Danio rerio tbce, Tubulin-specific chaperone E

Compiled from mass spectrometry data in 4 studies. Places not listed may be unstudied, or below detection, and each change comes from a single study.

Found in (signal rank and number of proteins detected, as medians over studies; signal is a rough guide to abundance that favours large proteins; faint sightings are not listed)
- sperm	rank 1800 of 4700 (1 study)
- embryo	rank 1600 of 3800 (1 study)
- liver	rank 2400 of 5200 (1 study)
- PAC2 cells	rank 4100 of 6400 (1 study)